== Non-crosslinked proteins (OOPS organic phase) of uninduced mouse iKras pancreatic cancer cells treated with trametinib [1-348 of 2789] ==

Pancreatic ductal adenocarcinoma cells from a mouse model with doxycycline-inducible Kras G12D were grown without doxycycline and with 10 nM of the MEK1/2 inhibitor trametinib for 24 hours. After UV-C crosslinking, orthogonal organic phase separation split RNA-bound proteins, which go to the interface, from free proteins, which go to the organic phase analysed here.

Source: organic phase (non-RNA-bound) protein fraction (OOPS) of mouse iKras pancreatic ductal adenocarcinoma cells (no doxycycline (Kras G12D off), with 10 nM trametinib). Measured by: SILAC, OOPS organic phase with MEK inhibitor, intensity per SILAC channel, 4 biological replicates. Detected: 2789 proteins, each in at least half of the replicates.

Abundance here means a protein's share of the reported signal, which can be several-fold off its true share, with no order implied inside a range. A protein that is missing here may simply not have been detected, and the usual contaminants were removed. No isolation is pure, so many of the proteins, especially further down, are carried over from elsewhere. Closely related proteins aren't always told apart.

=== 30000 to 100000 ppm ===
gene	name	known location
Actg1	Actin, cytoplasmic 2	cytoplasm and cytoskeleton

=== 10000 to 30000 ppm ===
gene	protein name	known location
Ahnak	AHNAK nucleoprotein	
Anxa5	Annexin A5	
Eno1	Alpha-enolase	cytoplasm and cell membrane
Gapdh	Glyceraldehyde-3-phosphate dehydrogenase	cytoplasm and cytosol
H2ac12/H2aj/H2ac15/…	Histone H2A type 1-H	nucleus and chromosome
H4c1	Histone H4	nucleus and chromosome
Hsp90ab1	Heat shock protein HSP 90-beta	cytoplasm and melanosome
Hspa8	Heat shock cognate 71 kDa protein	cytoplasm and melanosome
Krt18	Keratin, type I cytoskeletal 18	nucleus and cytoplasm
Krt8	Keratin, type II cytoskeletal 8	cytoplasm and nucleus
Myh9	Myosin-9	cytoplasm and cytoskeleton
Pkm	Pyruvate kinase PKM	cytoplasm and nucleus
Ppia	Peptidyl-prolyl cis-trans isomerase A	cytoplasm and secreted
Tuba1b	Tubulin alpha-1B chain	cytoplasm and cytoskeleton
Tubb4b	Tubulin beta-4B chain	cytoplasm and cytoskeleton
Vim	Vimentin	cytoplasm and cytoskeleton

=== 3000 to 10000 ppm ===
gene name	name	known location
Actn1	Alpha-actinin-1	cytoplasm and cytoskeleton
Actn4	Alpha-actinin-4	nucleus and cytoplasm
Anxa1	Annexin A1	nucleus and cytoplasm
Anxa2	Annexin A2	secreted and extracellular space
Anxa3	Annexin A3	
Atp5f1a	ATP synthase F(1) complex subunit alpha, mitochondrial	mitochondrion and cell membrane
Atp5f1b	ATP synthase F(1) complex catalytic subunit beta, mitochondrial	mitochondrion
Calm1	Calmodulin	
Cfl1	Cofilin-1	nucleus and cytoplasm
Cltc	Clathrin heavy chain 1	cytoplasmic vesicle membrane and membrane
Eef1a1	Elongation factor 1-alpha 1	cytoplasm and nucleus
Eef2	Elongation factor 2	cytoplasm and nucleus
Flna	Filamin-A	cytoplasm and cell cortex
Flnb	Filamin-B	cytoplasm and cell cortex
H2bc4/H2bc18/H2bc9/…	Histone H2B type 1-C/E/G	nucleus and chromosome
H3c2	Histone H3.2	nucleus and chromosome
Hsp90aa1	Heat shock protein HSP 90-alpha	nucleus and cytoplasm
Hspa5	Endoplasmic reticulum chaperone BiP	endoplasmic reticulum and melanosome
Hspd1	60 kDa heat shock protein, mitochondrial	mitochondrion
Krt19	Keratin, type I cytoskeletal 19	
Krt7	Keratin, type II cytoskeletal 7	
Ldha	L-lactate dehydrogenase A chain	cytoplasm
Lgals1	Galectin-1	secreted and extracellular space
Lgals3	Galectin-3	cytoplasm and nucleus
Lmna	Prelamin-A/C	nucleus and nucleoplasm
Mdh2	Malate dehydrogenase, mitochondrial	mitochondrion
Msn	Moesin	cell membrane and cytoplasm
Myl6	Myosin light polypeptide 6	
Nme2	Nucleoside diphosphate kinase B	cytoplasm and cell projection
P4hb	Protein disulfide-isomerase	endoplasmic reticulum and melanosome
Pdia3	Protein disulfide-isomerase A3	endoplasmic reticulum and melanosome
Pfn1	Profilin-1	cytoplasm and cytoskeleton
Pgk1	Phosphoglycerate kinase 1	cytoplasm and cytosol
Phgdh	D-3-phosphoglycerate dehydrogenase	
Plec	Plectin	cytoplasm and cytoskeleton
Prdx1	Peroxiredoxin-1	cytoplasm
S100a11	Protein S100-A11	cytoplasm and nucleus
S100a6	Protein S100-A6	nucleus and cytoplasm
Tagln2	Transgelin-2	
Tkt	Transketolase	
Tmsb4x	Thymosin beta-4	cytoplasm and cytoskeleton
Tpm3	Tropomyosin alpha-3 chain	cytoplasm and cytoskeleton
Tubb5	Tubulin beta-5 chain	cytoplasm and cytoskeleton
Vcp	Transitional endoplasmic reticulum ATPase	cytoplasm and cytosol
Ywhaz	14-3-3 protein zeta/delta	cytoplasm and melanosome

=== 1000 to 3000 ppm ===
gene name	name	known location
Aco2	Aconitate hydratase, mitochondrial	mitochondrion
Actb	Actin, cytoplasmic 1	cytoplasm and cytoskeleton
Actr3	Actin-related protein 3	cytoplasm and cytoskeleton
Aldh2	Aldehyde dehydrogenase, mitochondrial	mitochondrion
Aldoa	Fructose-bisphosphate aldolase A	cytoplasm and myofibril
Anxa4	Annexin A4	zymogen granule membrane
Anxa6	Annexin A6	cytoplasm and melanosome
Arhgdia	Rho GDP-dissociation inhibitor 1	cytoplasm
Atic	Bifunctional purine biosynthesis protein ATIC	cytoplasm and cytosol
Atp1a1	Sodium/potassium-transporting ATPase subunit alpha-1	cell membrane and basolateral cell membrane
Cct2	T-complex protein 1 subunit beta	cytoplasm
Cct3	T-complex protein 1 subunit gamma	cytoplasm
Cct4	T-complex protein 1 subunit delta	cytoplasm and melanosome
Cct5	T-complex protein 1 subunit epsilon	cytoplasm and cytoskeleton
Cct6a	T-complex protein 1 subunit zeta	cytoplasm
Cct8	T-complex protein 1 subunit theta	cytoplasm and cytoskeleton
Clic1	Chloride intracellular channel protein 1	nucleus and cytoplasm
Cnpy2	Protein canopy homolog 2	endoplasmic reticulum
Cs	Citrate synthase, mitochondrial	mitochondrion
Cstb	Cystatin-B	cytoplasm
Ctnna1	Catenin alpha-1	cytoplasm and cytoskeleton
Dbi	Acyl-CoA-binding protein	endoplasmic reticulum and Golgi
Ddx5	Probable ATP-dependent RNA helicase DDX5	nucleus and nucleolus
Dnpep	Aspartyl aminopeptidase	cytoplasm
Dync1h1	Cytoplasmic dynein 1 heavy chain 1	cytoplasm and cytoskeleton
Eef1d	Elongation factor 1-delta	nucleus
Eef1g	Elongation factor 1-gamma	
Eif4a1	Eukaryotic initiation factor 4A-I	cytoplasm and perinuclear region
Eif5a	Eukaryotic translation initiation factor 5A-1	cytoplasm and nucleus
Ezr	Ezrin	apical cell membrane and cell projection
Fasn	Fatty acid synthase	cytoplasm and melanosome
Fdps	Farnesyl pyrophosphate synthase	cytoplasm
Gdi2	Rab GDP dissociation inhibitor beta	cytoplasm and membrane
Glud1	Glutamate dehydrogenase 1, mitochondrial	mitochondrion and endoplasmic reticulum
Got2	Aspartate aminotransferase, mitochondrial	mitochondrion and cell membrane
Gsn	Gelsolin	cytoplasm and cytoskeleton
Gstp1/Gstp2	Glutathione S-transferase P 1	cytoplasm and mitochondrion
H1-3	Histone H1.3	nucleus and chromosome
H2ac20/Hist2h2aa1	Histone H2A type 2-C	nucleus and chromosome
Hnrnpa1	Heterogeneous nuclear ribonucleoprotein A1	nucleus and cytoplasm
Hnrnpa2b1	Heterogeneous nuclear ribonucleoproteins A2/B1	nucleus and nucleoplasm
Hnrnpa3	Heterogeneous nuclear ribonucleoprotein A3	nucleus
Hnrnpab	Heterogeneous nuclear ribonucleoprotein A/B	nucleus and cytoplasm
Hnrnpk	Heterogeneous nuclear ribonucleoprotein K	cytoplasm and nucleus
Hnrnpu	Heterogeneous nuclear ribonucleoprotein U	nucleus and chromosome
Hsp90b1	Endoplasmin	endoplasmic reticulum and sarcoplasmic reticulum lumen
Hspa4	Heat shock 70 kDa protein 4	cytoplasm
Hspa9	Stress-70 protein, mitochondrial	mitochondrion and nucleus
Hspe1	10 kDa heat shock protein, mitochondrial	mitochondrion
Idh1	Isocitrate dehydrogenase [NADP] cytoplasmic	cytoplasm and cytosol
Idh2	Isocitrate dehydrogenase [NADP], mitochondrial	mitochondrion
Iqgap1	Ras GTPase-activating-like protein IQGAP1	cell membrane and nucleus
Kpnb1	Importin subunit beta-1	cytoplasm and nucleus
Lgals2	Galectin-2	
Lrrc59	Leucine-rich repeat-containing protein 59	microsome membrane and endoplasmic reticulum
Mif	Macrophage migration inhibitory factor	secreted and cytoplasm
Myl12a	Myosin, light chain 12A, regulatory, non-sarcomeric	
Myof	Myoferlin	cell membrane and nucleus
Pabpc1	Polyadenylate-binding protein 1	cytoplasm and stress granule
Pdlim1	PDZ and LIM domain protein 1	cytoplasm and cytoskeleton
Pebp1	Phosphatidylethanolamine-binding protein 1	cytoplasm
Pgam1	Phosphoglycerate mutase 1	
Pgd	6-phosphogluconate dehydrogenase, decarboxylating	cytoplasm
Phb1	Prohibitin 1	mitochondrion and nucleus
Ppp2r1a	Serine/threonine-protein phosphatase 2A 65 kDa regulatory subunit A alpha isoform	cytoplasm and nucleus
Prdx2	Peroxiredoxin-2	cytoplasm
Prdx4	Peroxiredoxin-4	cytoplasm and endoplasmic reticulum
Prdx6	Peroxiredoxin-6	cytoplasm and lysosome
Ptbp1	Polypyrimidine tract-binding protein 1	nucleus
Rack1	Small ribosomal subunit protein RACK1	cell membrane and cytoplasm
Ran	GTP-binding nuclear protein Ran	nucleus and cytoplasm
Rnh1	Ribonuclease inhibitor	cytoplasm and nucleus
Rpl10a	Large ribosomal subunit protein uL1	cytoplasm
Rpl11	Large ribosomal subunit protein uL5	nucleus and nucleolus
Rpl12	Large ribosomal subunit protein uL11	cytoplasm
Rpl13	Large ribosomal subunit protein eL13	cytoplasm
Rpl23	Large ribosomal subunit protein uL14	cytoplasm
Rpl27	Large ribosomal subunit protein eL27	cytoplasm and cytosol
Rpl27a	Large ribosomal subunit protein uL15	cytoplasm
Rpl4	Large ribosomal subunit protein uL4	cytoplasm
Rpl6	Large ribosomal subunit protein eL6	cytoplasm and cytosol
Rpl7	Large ribosomal subunit protein uL30	cytoplasm
Rpl7a	Large ribosomal subunit protein eL8	cytoplasm
Rplp0	Large ribosomal subunit protein uL10	
Rplp1	Large ribosomal subunit protein P1	
Rplp2	Large ribosomal subunit protein P2	
Rps12	Small ribosomal subunit protein eS12	nucleus and nucleolus
Rps13	Small ribosomal subunit protein uS15	cytoplasm and nucleus
Rps16	Small ribosomal subunit protein uS9	cytoplasm and nucleus
Rps18	Small ribosomal subunit protein uS13	cytoplasm
Rps19	Small ribosomal subunit protein eS19	cytoplasm and nucleus
Rps20	Small ribosomal subunit protein uS10	cytoplasm
Rps3	Small ribosomal subunit protein uS3	cytoplasm and nucleus
Rps3a	Small ribosomal subunit protein eS1	cytoplasm and nucleus
Rps4x	Small ribosomal subunit protein eS4	cytoplasm and nucleus
Rps5	Small ribosomal subunit protein uS7	cytoplasm and nucleus
Rps7	Small ribosomal subunit protein eS7	cytoplasm and cytoskeleton
Rps8	Small ribosomal subunit protein eS8	cytoplasm and membrane
Rps9	Small ribosomal subunit protein uS4	cytoplasm and nucleus
Rpsa	Small ribosomal subunit protein uS2	cell membrane and cytoplasm
Slc25a3	Solute carrier family 25 member 3	mitochondrion
Slc25a4	ADP/ATP translocase 1	mitochondrion and membrane
Slc25a5	ADP/ATP translocase 2	mitochondrion and membrane
Sptan1	Spectrin alpha chain, non-erythrocytic 1	cytoplasm and cytoskeleton
Sptbn1	Spectrin beta chain, non-erythrocytic 1	cytoplasm and cytoskeleton
Stip1	Stress-induced-phosphoprotein 1	cytoplasm and nucleus
Tcp1	T-complex protein 1 subunit alpha	cytoplasm and cytosol
Tln1	Talin-1	cell projection and ruffle membrane
Tmsb10	Thymosin beta-10	cytoplasm and cytoskeleton
Tpi1	Triosephosphate isomerase	cytoplasm
Tpm1	Tropomyosin alpha-1 chain	cytoplasm and cytoskeleton
Tpm4	Tropomyosin alpha-4 chain	cytoplasm and cytoskeleton
Tuba1a/Tuba3a	Tubulin alpha-1A chain	cytoplasm and cytoskeleton
Uap1l1	UDP-N-acetylhexosamine pyrophosphorylase-like protein 1	
Uba1	Ubiquitin-like modifier-activating enzyme 1	cytoplasm and mitochondrion
Ugdh	UDP-glucose 6-dehydrogenase	
Vcl	Vinculin	cell membrane and cell junction
Vdac1	Non-selective voltage-gated ion channel VDAC1	mitochondrion and cell membrane
Vdac2	Non-selective voltage-gated ion channel VDAC2	mitochondrion and membrane
Ywhae	14-3-3 protein epsilon	nucleus and cytoplasm

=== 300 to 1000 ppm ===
gene	name	known location
Aars1	Alanine--tRNA ligase, cytoplasmic	cytoplasm and nucleus
Acadl	Long-chain specific acyl-CoA dehydrogenase, mitochondrial	mitochondrion
Acly	ATP-citrate synthase	cytoplasm and cytosol
Ahcy	Adenosylhomocysteinase	cytoplasm and melanosome
Ahnak2		
Akr1a1	Aldo-keto reductase family 1 member A1	cytoplasm and cytosol
Akr1b1	Aldo-keto reductase family 1 member B1	cytoplasm
Anxa8	Annexin A8	
Apex1	DNA repair nuclease/redox regulator APEX1	nucleus and nucleolus
Arpc1b	Actin-related protein 2/3 complex subunit 1B	cytoplasm and cytoskeleton
Arpc4	Actin-related protein 2/3 complex subunit 4	cytoplasm and cytoskeleton
Atox1	Copper transport protein ATOX1	
Atp5pd	ATP synthase peripheral stalk subunit d, mitochondrial	mitochondrion
Atp5po	ATP synthase peripheral stalk subunit OSCP, mitochondrial	mitochondrion
Atp6v1a	V-type proton ATPase catalytic subunit A	cytoplasm and cytosol
Cad	Multifunctional protein CAD	cytoplasm and nucleus
Cald1	Caldesmon 1	
Calr	Calreticulin	endoplasmic reticulum and cytoplasm
Cand1	Cullin-associated NEDD8-dissociated protein 1	cytoplasm and nucleus
Canx	Calnexin	endoplasmic reticulum and mitochondrion
Cap1	Adenylyl cyclase-associated protein 1	cell membrane
Capg	Macrophage-capping protein	nucleus and cytoplasm
Capza2	F-actin-capping protein subunit alpha-2	
Capzb	F-actin-capping protein subunit beta	cytoplasm and cytoskeleton
Cct7	T-complex protein 1 subunit eta	cytoplasm
Cd2ap	CD2-associated protein	cytoplasm and cytoskeleton
Copa	Coatomer subunit alpha	cytoplasm and Golgi
Cox5a	Cytochrome c oxidase subunit 5A, mitochondrial	mitochondrion
Cox6b1	Cytochrome c oxidase subunit 6B1	mitochondrion
Ctnnb1	Catenin beta-1	cytoplasm and nucleus
Ctnnd1	Catenin delta-1	cell junction and adherens junction
Cyb5r3	NADH-cytochrome b5 reductase 3	endoplasmic reticulum and mitochondrion
Dcaf8	DDB1- and CUL4-associated factor 8	nucleus and cytoplasm
Ddost	Dolichyl-diphosphooligosaccharide--protein glycosyltransferase 48 kDa subunit	endoplasmic reticulum
Ddx17	Probable ATP-dependent RNA helicase DDX17	nucleus and nucleolus
Ddx21	Nucleolar RNA helicase 2	nucleus and nucleolus
Ddx39b	Spliceosome RNA helicase Ddx39b	nucleus and cytoplasm
Ddx3x/D1Pas1	ATP-dependent RNA helicase DDX3X	cell membrane and nucleus
Dhx9	ATP-dependent RNA helicase A	nucleus and nucleoplasm
Dpysl2	Dihydropyrimidinase-related protein 2	cytoplasm and cytosol
Dpysl3	Dihydropyrimidinase-related protein 3	cytoplasm and cell projection
Dstn	Destrin	
Eef1b	Elongation factor 1-beta	
Eif2s3x/Eif2s3y	Eukaryotic translation initiation factor 2 subunit 3, X-linked	cytoplasm and cytosol
Eif3a	Eukaryotic translation initiation factor 3 subunit A	cytoplasm and cytoskeleton
Eif3b	Eukaryotic translation initiation factor 3 subunit B	cytoplasm and stress granule
Eif4g1	Eukaryotic translation initiation factor 4 gamma 1	cytoplasm and nucleus
Eprs1	Bifunctional glutamate/proline--tRNA ligase	cytoplasm and cytosol
Erh	Enhancer of rudimentary homolog	nucleus
Esd	S-formylglutathione hydrolase	cytoplasm and cytoplasmic vesicle
Fau	Ubiquitin-like FUBI-ribosomal protein eS30 fusion protein	nucleus and cytoplasm
Flnc	Filamin-C	cytoplasm and membrane
G3bp1	Ras GTPase-activating protein-binding protein 1	cytoplasm and cytosol
Ganab	Neutral alpha-glucosidase AB	endoplasmic reticulum and Golgi
Gars1	Glycine--tRNA ligase	cytoplasm and mitochondrion
Got1	Aspartate aminotransferase, cytoplasmic	cytoplasm
Gpd2	Glycerol-3-phosphate dehydrogenase, mitochondrial	mitochondrion
Gpi	Glucose-6-phosphate isomerase	cytoplasm and secreted
Gsto1	Glutathione S-transferase omega-1	cytoplasm and cytosol
H1-2	Histone H1.2	nucleus and chromosome
H1-4	Histone H1.4	nucleus and chromosome
H1-5	Histone H1.5	nucleus and chromosome
H2az2/H2az1	Histone H2A.V	nucleus and chromosome
H3-3a/H3-5	Histone H3.3	nucleus and chromosome
Hadha	Trifunctional enzyme subunit alpha, mitochondrial	mitochondrion
Hint1	Adenosine 5'-monophosphoramidase HINT1	cytoplasm and nucleus
Hk1	Hexokinase-1	mitochondrion and cytoplasm
Hnrnpd	Heterogeneous nuclear ribonucleoprotein D0	nucleus and cytoplasm
Hnrnpf	Heterogeneous nuclear ribonucleoprotein F	nucleus and nucleoplasm
Hnrnpl	Heterogeneous nuclear ribonucleoprotein L	nucleus and nucleoplasm
Hnrnpm	Heterogeneous nuclear ribonucleoprotein M	nucleus
Hprt1	Hypoxanthine-guanine phosphoribosyltransferase	cytoplasm
Hspb1	Heat shock protein beta-1	cytoplasm and nucleus
Lars1	Leucine--tRNA ligase, cytoplasmic	cytoplasm
Lasp1	LIM and SH3 domain protein 1	cytoplasm and cell cortex
Lgals4	Galectin-4	
Lonp1	Lon protease homolog, mitochondrial	mitochondrion
Lrpprc	Leucine-rich PPR motif-containing protein, mitochondrial	mitochondrion and nucleus
Maoa	Amine oxidase [flavin-containing] A	mitochondrion
Mapre1	Microtubule-associated protein RP/EB family member 1	cytoplasm and cytoskeleton
Mdh1	Malate dehydrogenase, cytoplasmic	cytoplasm and cytosol
Me1	NADP-dependent malic enzyme	cytoplasm
Mtap	S-methyl-5'-thioadenosine phosphorylase	cytoplasm and nucleus
Mthfd1	C-1-tetrahydrofolate synthase, cytoplasmic	cytoplasm
Mvp	Major vault protein	cytoplasm and nucleus
Mybbp1a	Myb-binding protein 1A	nucleus and nucleolus
Myo1c	Unconventional myosin-Ic	cytoplasm and nucleus
Naca	Nascent polypeptide-associated complex subunit alpha	cytoplasm and nucleus
Nars1	Asparagine--tRNA ligase, cytoplasmic	cytoplasm
Ncl	Nucleolin	nucleus and nucleolus
Nedd4	E3 ubiquitin-protein ligase NEDD4	cytoplasm and nucleus
Nherf1	Na(+)/H(+) exchange regulatory cofactor NHE-RF1	cytoplasm and apical cell membrane
Npm1	Nucleophosmin	nucleus and nucleolus
Ogdh	2-oxoglutarate dehydrogenase complex component E1	mitochondrion and nucleus
Pa2g4	Proliferation-associated protein 2G4	cytoplasm and nucleus
Paics	Bifunctional phosphoribosylaminoimidazole carboxylase/phosphoribosylaminoimidazole succinocarboxamide synthetase	
Pcbp1	Poly(rC)-binding protein 1	nucleus and cytoplasm
Pcbp2	Poly(rC)-binding protein 2	nucleus and cytoplasm
Pcna	Proliferating cell nuclear antigen	nucleus
Pdia6	Protein disulfide-isomerase A6	endoplasmic reticulum and cell membrane
Phb2	Prohibitin-2	mitochondrion and cytoplasm
Pls3	Plastin-3	cytoplasm
Ppa1	Inorganic pyrophosphatase	cytoplasm
Ppp1ca	Serine/threonine-protein phosphatase PP1-alpha catalytic subunit	cytoplasm and nucleus
Prdx5	Peroxiredoxin-5, mitochondrial	mitochondrion and cytoplasm
Prep	Prolyl endopeptidase	cytoplasm
Prpf19	Pre-mRNA-processing factor 19	nucleus and nucleoplasm
Psma2	Proteasome subunit alpha type-2	cytoplasm and nucleus
Psma7	Proteasome subunit alpha type-7	cytoplasm and nucleus
Psmc2	26S proteasome regulatory subunit 7	cytoplasm
Psmc3	26S proteasome regulatory subunit 6A	cytoplasm and nucleus
Psmc5	26S proteasome regulatory subunit 8	cytoplasm and nucleus
Psmc6	26S proteasome regulatory subunit 10B	cytoplasm and nucleus
Psmd11	26S proteasome non-ATPase regulatory subunit 11	
Psmd2	26S proteasome non-ATPase regulatory subunit 2	
Psmd3	26S proteasome non-ATPase regulatory subunit 3	
Psmd4	26S proteasome non-ATPase regulatory subunit 4	
Psmd5	26S proteasome non-ATPase regulatory subunit 5	
Pygb	Glycogen phosphorylase, brain form	
Rab1a	Ras-related protein Rab-1A	Golgi and endoplasmic reticulum
Rab7a	Ras-related protein Rab-7a	cytoplasmic vesicle and phagosome membrane
Rap1b	Ras-related protein Rap-1b	cell membrane and cytoplasm
Rars1	Arginine--tRNA ligase, cytoplasmic	cytoplasm and cytosol
Rbm3	RNA-binding protein 3	nucleus and cytoplasm
Rhoc	Rho-related GTP-binding protein RhoC	cell membrane and cleavage furrow
Rpl13a	Large ribosomal subunit protein uL13	cytoplasm
Rpl14	Large ribosomal subunit protein eL14	cytoplasm
Rpl18	Large ribosomal subunit protein eL18	cytoplasm and cytosol
Rpl18a	Large ribosomal subunit protein eL20	cytoplasm
Rpl23a	Large ribosomal subunit protein uL23	cytoplasm and nucleus
Rpl24	Large ribosomal subunit protein eL24	cytoplasm
Rpl30	Large ribosomal subunit protein eL30	cytoplasm
Rpl5	Large ribosomal subunit protein uL18	cytoplasm and nucleus
Rpn1	Dolichyl-diphosphooligosaccharide--protein glycosyltransferase subunit 1	endoplasmic reticulum
Rps10	Small ribosomal subunit protein eS10	cytoplasm and nucleus
Rps11	Small ribosomal subunit protein uS17	cytoplasm and nucleus
Rps15a	Small ribosomal subunit protein uS8	cytoplasm and nucleus
Rps17	Small ribosomal subunit protein eS17	cytoplasm and nucleus
Rps25	Small ribosomal subunit protein eS25	cytoplasm
Rps27a	Ubiquitin-ribosomal protein eS31 fusion protein	cytoplasm and nucleus
Rps28	Small ribosomal subunit protein eS28	cytoplasm and cytosol
Rps6	Small ribosomal subunit protein eS6	cytoplasm and nucleus
S100a4	Protein S100-A4	secreted and nucleus
Sars1	Serine--tRNA ligase, cytoplasmic	cytoplasm and nucleus
Septin2	Septin-2	cytoplasm and cytoskeleton
Serpinb6	Serpin B6	cytoplasm
Serpinh1	Serpin H1	endoplasmic reticulum
Set	Protein SET	cytoplasm and cytosol
Sfpq	Splicing factor, proline- and glutamine-rich	nucleus and cytoplasm
Shmt2	Serine hydroxymethyltransferase, mitochondrial	mitochondrion and cytoplasm
Snd1	Staphylococcal nuclease domain-containing protein 1	cytoplasm and nucleus
Snrnp200	U5 small nuclear ribonucleoprotein 200 kDa helicase	nucleus
Sod1	Superoxide dismutase [Cu-Zn]	cytoplasm and nucleus
Srsf3	Serine/arginine-rich splicing factor 3	nucleus and cytoplasm
St13	Hsc70-interacting protein	cytoplasm
Taldo1	Transaldolase	nucleus and cytoplasm
Tars1	Threonine--tRNA ligase 1, cytoplasmic	cytoplasm
Tmod3	Tropomodulin-3	cytoplasm and cytoskeleton
Tpt1	Translationally-controlled tumor protein	cytoplasm
Tuba4a	Tubulin alpha-4A chain	cytoplasm and cytoskeleton
Tufm	Elongation factor Tu, mitochondrial	mitochondrion
Txn	Thioredoxin	nucleus and cytoplasm
Ube2n	Ubiquitin-conjugating enzyme E2 N	nucleus and cytoplasm
Vars1	Valine--tRNA ligase	
Wdr1	WD repeat-containing protein 1	cytoplasm and cytoskeleton
Ywhaq	14-3-3 protein theta	cytoplasm

Actin, Myh9, core histones, tubulins, keratins 8 and 18, and glycolytic enzymes (Pkm, Gapdh, Eno1, Pgk1, Ldha) lead the list, as expected for a fraction resembling total cellular protein. Keratins 7, 8, 18 and 19 mark the epithelial ductal character of these tumour cells.